**LOC123087987 Coatomer subunit beta', Triticum aestivum**

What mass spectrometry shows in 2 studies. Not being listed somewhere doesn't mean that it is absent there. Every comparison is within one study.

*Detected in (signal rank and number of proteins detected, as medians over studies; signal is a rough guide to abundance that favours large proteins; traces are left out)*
- root	no. 620 of 6100 (1 study)
- leaf	no. 1200 of 4100 (1 study)

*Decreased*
- drought (20% PEG-6000, 8 days) vs control — leaves of hydroponically grown wheat seedlings (cultivar Leningradskaya 6) — 1.3-fold (n=3)